# Rattus norvegicus Usp54 – Ubiquitin carboxyl-terminal hydrolase 54

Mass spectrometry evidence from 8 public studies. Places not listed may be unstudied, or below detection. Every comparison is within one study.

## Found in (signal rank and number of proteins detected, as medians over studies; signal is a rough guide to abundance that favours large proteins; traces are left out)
  spinal cord — no. 2300 of 6200 (3 studies, 1900 to 3300)
  cerebellar white matter — no. 2600 of 4900 (1 study)
  lateral septum — no. 2400 of 3800 (1 study)
  frontal cortex — no. 4400 of 6700 (1 study)
  INS-1E cells — no. 5500 of 10000 (1 study)

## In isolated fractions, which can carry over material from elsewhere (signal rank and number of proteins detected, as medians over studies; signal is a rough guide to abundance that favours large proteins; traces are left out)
  INS-1E cells, nucleus — no. 1800 of 9300 (1 study)

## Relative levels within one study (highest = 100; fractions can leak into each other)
  fractions of INS-1E cells: nucleus 100, whole 12, cytoplasm 9, membranes 8

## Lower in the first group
  NHE6 knockout vs wild type, in hippocampus of 8.5-month-old male rats: 1.3-fold (n=7)

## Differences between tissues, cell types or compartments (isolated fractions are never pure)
  cytoplasm vs total lysate, in Rattus norvegicus INS-1E cells: 1.6-fold lower (n=3)
  membrane fraction vs total lysate, in Rattus norvegicus INS-1E cells: 1.9-fold lower (n=3)
  nucleus vs total lysate, in Rattus norvegicus INS-1E cells: 7.6-fold higher (n=3)